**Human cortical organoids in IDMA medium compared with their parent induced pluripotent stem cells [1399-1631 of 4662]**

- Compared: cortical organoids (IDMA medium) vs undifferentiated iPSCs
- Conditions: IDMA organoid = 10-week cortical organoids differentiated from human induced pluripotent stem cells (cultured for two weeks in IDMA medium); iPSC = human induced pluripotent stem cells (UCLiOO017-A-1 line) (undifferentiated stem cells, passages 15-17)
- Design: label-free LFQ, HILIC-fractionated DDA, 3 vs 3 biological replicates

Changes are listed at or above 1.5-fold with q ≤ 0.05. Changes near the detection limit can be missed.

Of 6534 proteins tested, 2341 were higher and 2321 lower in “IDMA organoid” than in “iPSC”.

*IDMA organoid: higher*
Gene	Protein id	Name	Fold
DMD	P11532	Dystrophin	5.6×
NDUFB1	O75438	NADH dehydrogenase [ubiquinone] 1 beta subcomplex subunit 1	5.5×
ATP1A2	P50993	Sodium/potassium-transporting ATPase subunit alpha-2	5.5×
LZIC	Q8WZA0	Protein LZIC	5.5×
ACAD9	Q9H845	Complex I assembly factor ACAD9, mitochondrial	5.5×
PDZRN3	Q9UPQ7	E3 ubiquitin-protein ligase PDZRN3	5.5×
CS	O75390	Citrate synthase, mitochondrial	5.5×
EGLN1	Q9GZT9	Egl nine homolog 1	5.5×
THNSL1	Q8IYQ7	Threonine synthase-like 1	5.5×
RAB6A	P20340	Ras-related protein Rab-6A	5.5×
SEZ6L2	Q6UXD5	Seizure 6-like protein 2	5.5×
ETFDH	Q16134	Electron transfer flavoprotein-ubiquinone oxidoreductase, mitochondrial	5.5×
SOD2	P04179	Superoxide dismutase [Mn], mitochondrial	5.5×
TUBB4A	P04350	Tubulin beta-4A chain	5.4×
INPP5F	Q9Y2H2	Phosphatidylinositide phosphatase SAC2	5.4×
SH3GL3	Q99963	Endophilin-A3	5.4×
SPTBN2	O15020	Spectrin beta chain, non-erythrocytic 2	5.4×
CDC42	P60953	Cell division control protein 42 homolog	5.4×
CDH2	P19022	Cadherin-2	5.4×
ACYP1	P07311	Acylphosphatase-1	5.4×
IDH3G	P51553	Isocitrate dehydrogenase [NAD] subunit gamma, mitochondrial	5.3×
ROGDI	Q9GZN7	Protein rogdi homolog	5.3×
RNH1	P13489	Ribonuclease inhibitor	5.3×
RHOA	P61586	Transforming protein RhoA	5.3×
DCXR	Q7Z4W1	L-xylulose reductase	5.3×
PRKAA2	P54646	5'-AMP-activated protein kinase catalytic subunit alpha-2	5.2×
WIPF3	A6NGB9	WAS/WASL-interacting protein family member 3	5.2×
SNX7	Q9UNH6	Sorting nexin-7	5.2×
GGT7	Q9UJ14	Glutathione hydrolase 7	5.2×
DSTN	P60981	Destrin	5.2×
B3GLCT	Q6Y288	Beta-1,3-glucosyltransferase	5.2×
PYGB	P11216	Glycogen phosphorylase, brain form	5.1×
TNPO2	O14787	Transportin-2	5.1×
ADD2	P35612	Beta-adducin	5.1×
CADM1	Q9BY67	Cell adhesion molecule 1	5.1×
CD59	P13987	CD59 glycoprotein	5.1×
KRAS	P01116	GTPase KRas	5.1×
PHPT1	Q9NRX4	14 kDa phosphohistidine phosphatase	5.1×
SLC30A9	Q6PML9	Proton-coupled zinc antiporter SLC30A9, mitochondrial	5.1×
PANK4	Q9NVE7	4'-phosphopantetheine phosphatase	5.1×
IQSEC1	Q6DN90	IQ motif and SEC7 domain-containing protein 1	5×
RALB	P11234	Ras-related protein Ral-B	5×
CTBP1	Q13363	C-terminal-binding protein 1	5×
MVK	Q03426	Mevalonate kinase	5×
ERLEC1	Q96DZ1	Endoplasmic reticulum lectin 1	5×
ATRN	O75882	Attractin	5×
NECAP1	Q8NC96	Adaptin ear-binding coat-associated protein 1	5×
HOOK3	Q86VS8	Protein Hook homolog 3	5×
PRKAG1	P54619	5'-AMP-activated protein kinase subunit gamma-1	4.9×
BLVRA	P53004	Biliverdin reductase A	4.9×
ATP6V1A	P38606	V-type proton ATPase catalytic subunit A	4.9×
LINGO1	Q96FE5	Leucine-rich repeat and immunoglobulin-like domain-containing nogo receptor-interacting protein 1	4.9×
KIF21A	Q7Z4S6	Kinesin-like protein KIF21A	4.9×
ACSL1	P33121	Long-chain-fatty-acid--CoA ligase 1	4.9×
CKB	P12277	Creatine kinase B-type	4.8×
B3GAT3	O94766	Galactosylgalactosylxylosylprotein 3-beta-glucuronosyltransferase 3	4.8×
CAPN2	P17655	Calpain-2 catalytic subunit	4.8×
SOX5	P35711	Transcription factor SOX-5	4.8×

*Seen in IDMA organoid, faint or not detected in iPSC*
Gene	Accession	Name	Replicates detected
TMEM163	Q8TC26	Transmembrane protein 163	3/3
SLC9A6	Q92581	Sodium/hydrogen exchanger 6	3/3
GFOD1	Q9NXC2	Glucose-fructose oxidoreductase domain-containing protein 1	3/3
LIN7B	Q9HAP6	Protein lin-7 homolog B	3/3
DIP2A	Q14689	Disco-interacting protein 2 homolog A	3/3
EXOC6	Q8TAG9	Exocyst complex component 6	3/3
SLC4A10	Q6U841	Sodium-driven chloride bicarbonate exchanger	3/3
SPON1	Q9HCB6	Spondin-1	3/3
CELSR2	Q9HCU4	Cadherin EGF LAG seven-pass G-type receptor 2	3/3
CSMD2	Q7Z408	CUB and sushi domain-containing protein 2	3/3
PDE10A	Q9Y233	cAMP and cAMP-inhibited cGMP 3',5'-cyclic phosphodiesterase 10A	3/3
ELFN2	Q5R3F8	Protein phosphatase 1 regulatory subunit 29	3/3
PLPPR2	Q96GM1	Phospholipid phosphatase-related protein type 2	3/3
SPNS1	Q9H2V7	Protein spinster homolog 1	3/3
PODXL2	Q9NZ53	Podocalyxin-like protein 2	3/3
VCAM1	P19320	Vascular cell adhesion protein 1	3/3
JAM2	P57087	Junctional adhesion molecule B	3/3
LRP1B	Q9NZR2	Low-density lipoprotein receptor-related protein 1B	3/3
ELMOD1	Q8N336	ELMO domain-containing protein 1	3/3
LMF1	Q96S06	Lipase maturation factor 1	3/3
CDH10	Q9Y6N8	Cadherin-10	3/3
PRRT1	Q99946	Proline-rich transmembrane protein 1	3/3
CARMIL3	Q8ND23	Capping protein, Arp2/3 and myosin-I linker protein 3	3/3
RABL2B/RABL2A	Q9UNT1	Rab-like protein 2B	3/3
ARHGDIB	P52566	Rho GDP-dissociation inhibitor 2	3/3
FUT9	Q9Y231	4-galactosyl-N-acetylglucosaminide 3-alpha-L-fucosyltransferase 9	3/3
PDE4B	Q07343	3',5'-cyclic-AMP phosphodiesterase 4B	3/3
TMEM178B	H3BS89	Transmembrane protein 178B	3/3
NYAP1	Q6ZVC0	Neuronal tyrosine-phosphorylated phosphoinositide-3-kinase adapter 1	3/3
IGFBP5	P24593	Insulin-like growth factor-binding protein 5	3/3
ADGRB3	O60242	Adhesion G protein-coupled receptor B3	3/3
PURG	Q9UJV8	Purine-rich element-binding protein gamma	3/3
FLRT2	O43155	Leucine-rich repeat transmembrane protein FLRT2	3/3
PBLD	P30039	Phenazine biosynthesis-like domain-containing protein	3/3
SLC4A4	Q9Y6R1	Electrogenic sodium bicarbonate cotransporter 1	3/3
PITPNM3	Q9BZ71	Membrane-associated phosphatidylinositol transfer protein 3	3/3
SEMA4G	Q9NTN9	Semaphorin-4G	3/3
GRK5	P34947	G protein-coupled receptor kinase 5	3/3
SNPH	O15079	Syntaphilin	3/3
ITGB8	P26012	Integrin beta-8	3/3
SMAP2	Q8WU79	Stromal membrane-associated protein 2	3/3
JAKMIP2	Q96AA8	Janus kinase and microtubule-interacting protein 2	3/3
HECW2	Q9P2P5	E3 ubiquitin-protein ligase HECW2	3/3
CROT	Q9UKG9	Peroxisomal carnitine O-octanoyltransferase	3/3
SLC4A8	Q2Y0W8	Electroneutral sodium bicarbonate exchanger 1	3/3
BCL11B	Q9C0K0	B-cell lymphoma/leukemia 11B	3/3
GAREM1	Q9H706	GRB2-associated and regulator of MAPK protein 1	3/3
CACNB3	P54284	Voltage-dependent L-type calcium channel subunit beta-3	3/3
SEC61A2	Q9H9S3	Protein transport protein Sec61 subunit alpha isoform 2	3/3
CNTN4	Q8IWV2	Contactin-4	3/3
HPCA	P84074	Neuron-specific calcium-binding protein hippocalcin	3/3
VSTM2L	Q96N03	V-set and transmembrane domain-containing protein 2-like protein	3/3
AGPAT3	Q9NRZ7	1-acyl-sn-glycerol-3-phosphate acyltransferase gamma	3/3
FBXO44	Q9H4M3	F-box only protein 44	3/3
HECA	Q9UBI9	Headcase protein homolog	3/3
DLGAP1	O14490	Disks large-associated protein 1	3/3
PHC2	Q8IXK0	Polyhomeotic-like protein 2	3/3
ARHGAP44	Q17R89	Rho GTPase-activating protein 44	3/3

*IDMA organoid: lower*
Gene name	Accession	Description	Fold
TSR1	Q2NL82	Pre-rRNA-processing protein TSR1 homolog	6×
SUMO1	P63165	Small ubiquitin-related modifier 1	6×
AKAP1	Q92667	A-kinase anchor protein 1, mitochondrial	5.9×
WDR36	Q8NI36	WD repeat-containing protein 36	5.9×
SPTLC2	O15270	Serine palmitoyltransferase 2	5.9×
URB2	Q14146	Unhealthy ribosome biogenesis protein 2 homolog	5.8×
MCM3AP	O60318	Germinal-center associated nuclear protein	5.8×
UMPS	P11172	Uridine 5'-monophosphate synthase	5.8×
USP25	Q9UHP3	Ubiquitin carboxyl-terminal hydrolase 25	5.7×
SEPTIN10	Q9P0V9	Septin-10	5.6×
ILK	Q13418	Scaffold protein ILK	5.6×
UTP11	Q9Y3A2	Probable U3 small nucleolar RNA-associated protein 11	5.6×
FDFT1	P37268	Squalene synthase	5.6×
WDR59	Q6PJI9	GATOR2 complex protein WDR59	5.6×
CUSTOS	Q96C57	Protein CUSTOS	5.6×
LMNA	P02545	Prelamin-A/C	5.6×
GNL3	Q9BVP2	Guanine nucleotide-binding protein-like 3	5.5×
TOMM34	Q15785	Mitochondrial import receptor subunit TOM34	5.5×
HOOK2	Q96ED9	Protein Hook homolog 2	5.5×
RPL7L1	Q6DKI1	Ribosomal protein uL30-like	5.5×
NOL10	Q9BSC4	Nucleolar protein 10	5.5×
NUFIP2	Q7Z417	FMR1-interacting protein NUFIP2	5.5×
ACTN1	P12814	Alpha-actinin-1	5.5×
ANAPC4	Q9UJX5	Anaphase-promoting complex subunit 4	5.5×
CCDC25	Q86WR0	Coiled-coil domain-containing protein 25	5.5×
PWP1	Q13610	Periodic tryptophan protein 1 homolog	5.4×
KMT2A	Q03164	Histone-lysine N-methyltransferase 2A	5.4×
DDX47	Q9H0S4	Probable ATP-dependent RNA helicase DDX47	5.4×
WDR46	O15213	WD repeat-containing protein 46	5.4×
EHMT1	Q9H9B1	Histone-lysine N-methyltransferase EHMT1	5.4×
ELOA	Q14241	Elongin-A	5.4×
SUGP1	Q8IWZ8	SURP and G-patch domain-containing protein 1	5.4×
RPLP2	P05387	Large ribosomal subunit protein P2	5.4×
DHX29	Q7Z478	ATP-dependent RNA helicase DHX29	5.4×
KIAA1143	Q96AT1	Uncharacterized protein KIAA1143	5.3×
RPF2	Q9H7B2	Ribosome production factor 2 homolog	5.3×
TCOF1	Q13428	Treacle protein	5.3×
ZNF532	Q9HCE3	Zinc finger protein 532	5.3×
PTK7	Q13308	Inactive tyrosine-protein kinase 7	5.3×
GTPBP10	A4D1E9	GTP-binding protein 10	5.3×
DCAF13	Q9NV06	DDB1- and CUL4-associated factor 13	5.3×
IKBIP	Q70UQ0	Inhibitor of nuclear factor kappa-B kinase-interacting protein	5.3×
INTS7	Q9NVH2	Integrator complex subunit 7	5.3×
GSTP1	P09211	Glutathione S-transferase P	5.3×
INTS13	Q9NVM9	Integrator complex subunit 13	5.3×
TAF6	P49848	Transcription initiation factor TFIID subunit 6	5.3×
LRRFIP1	Q32MZ4	Leucine-rich repeat flightless-interacting protein 1	5.3×
USP34	Q70CQ2	Ubiquitin carboxyl-terminal hydrolase 34	5.2×
KLHDC4	Q8TBB5	Kelch domain-containing protein 4	5.2×
NOC4L	Q9BVI4	Nucleolar complex protein 4 homolog	5.2×
CDKAL1	Q5VV42	Threonylcarbamoyladenosine tRNA methylthiotransferase	5.2×
SDF2L1	Q9HCN8	Stromal cell-derived factor 2-like protein 1	5.2×
NSUN5	Q96P11	28S rRNA (cytosine-C(5))-methyltransferase	5.2×
ASCC3	Q8N3C0	Activating signal cointegrator 1 complex subunit 3	5.2×
NUP35	Q8NFH5	Nucleoporin NUP35	5.2×
PNP	P00491	Purine nucleoside phosphorylase	5.2×
KIF4A	O95239	Chromosome-associated kinesin KIF4A	5.2×
ZMYM4	Q5VZL5	Zinc finger MYM-type protein 4	5.1×
EXOSC9	Q06265	Exosome complex component RRP45	5.1×

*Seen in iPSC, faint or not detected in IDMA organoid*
Gene	Protein id	Description	Replicates detected
CACTIN	Q8WUQ7	Splicing factor Cactin	3/3
LIMK2	P53671	LIM domain kinase 2	3/3
CNN1	P51911	Calponin-1	3/3
LRIF1	Q5T3J3	Ligand-dependent nuclear receptor-interacting factor 1	3/3
FAM83D	Q9H4H8	Protein FAM83D	3/3
PDCD2L	Q9BRP1	Programmed cell death protein 2-like	3/3
COA4	Q9NYJ1	Cytochrome c oxidase assembly factor 4 homolog, mitochondrial	3/3
DNAJC21	Q5F1R6	DnaJ homolog subfamily C member 21	3/3
CD74	P04233	HLA class II histocompatibility antigen gamma chain	3/3
SH3D19	Q5HYK7	SH3 domain-containing protein 19	3/3
KRI1	Q8N9T8	Protein KRI1 homolog	3/3
PKMYT1	Q99640	Membrane-associated tyrosine- and threonine-specific cdc2-inhibitory kinase	3/3
PTPN6	P29350	Tyrosine-protein phosphatase non-receptor type 6	3/3
ADAM17	P78536	Disintegrin and metalloproteinase domain-containing protein 17	3/3
CASP6	P55212	Caspase-6	3/3
HSP90AA5P	Q58FG0	Putative heat shock protein HSP 90-alpha A5	3/3
CPS1	P31327	Carbamoyl-phosphate synthase [ammonia], mitochondrial	3/3
DDX31	F8WAJ0		3/3
ZIC3	O60481	Zinc finger protein ZIC 3	3/3
TTF1	Q15361	Transcription termination factor 1	3/3
NARS	K7ENF0		3/3
P3H3	Q8IVL6	Prolyl 3-hydroxylase 3	3/3
RIOK2	Q9BVS4	Serine/threonine-protein kinase RIO2	3/3
NSMCE3	Q96MG7	Non-structural maintenance of chromosomes element 3 homolog	3/3
HLA-DQB1	P01920	HLA class II histocompatibility antigen, DQ beta 1 chain	3/3
TCF7L2	Q9NQB0	Transcription factor 7-like 2	3/3
CDC26	Q8NHZ8	Anaphase-promoting complex subunit CDC26	3/3
UIMC1	Q96RL1	BRCA1-A complex subunit RAP80	3/3
CCNA2	P20248	Cyclin-A2	3/3
PHLDB2	Q86SQ0	Pleckstrin homology-like domain family B member 2	3/3
ZNF589	Q86UQ0	Zinc finger protein 589	3/3
PLD2	O14939	Phospholipase D2	3/3
GTSE1	Q9NYZ3	G2 and S phase-expressed protein 1	3/3
CENPU	Q71F23	Centromere protein U	3/3
SLC12A7	Q9Y666	Solute carrier family 12 member 7	3/3
SPCS3	P61009	Signal peptidase complex subunit 3	3/3
CTSZ	Q9UBR2	Cathepsin Z	3/3
HMGN2	P05204	Non-histone chromosomal protein HMG-17	3/3
MAPKAPK3	Q16644	MAP kinase-activated protein kinase 3	3/3
IBTK	Q9P2D0	Inhibitor of Bruton tyrosine kinase	3/3
TSEN54	Q7Z6J9	tRNA-splicing endonuclease subunit Sen54	3/3
MCRIP2	Q9BUT9	MAPK regulated corepressor interacting protein 2	3/3
SIX4	Q9UIU6	Homeobox protein SIX4	3/3
ZWINT	O95229	Outer kinetochore KNL1 complex subunit ZWINT	3/3
CYP20A1	Q6UW02	Cytochrome P450 20A1	3/3
ZFAND6	Q6FIF0	AN1-type zinc finger protein 6	3/3
TK1	P04183	Thymidine kinase, cytosolic	3/3
IRF3	Q14653	Interferon regulatory factor 3	3/3
AP1G2	O75843	AP-1 complex subunit gamma-like 2	3/3
DDX28	Q9NUL7	Probable ATP-dependent RNA helicase DDX28	3/3
AKR1C3	P42330	Aldo-keto reductase family 1 member C3	3/3
SPTY2D1	Q68D10	Protein SPT2 homolog	3/3
EDRF1	Q3B7T1	Erythroid differentiation-related factor 1	3/3
RGPD3/RGPD4	A6NKT7	RanBP2-like and GRIP domain-containing protein 3	3/3
TERF1	P54274	Telomeric repeat-binding factor 1	3/3
S100A10	P60903	Protein S100-A10	3/3
GMNN	O75496	Geminin	3/3
TMEM115	Q12893	Transmembrane protein 115	3/3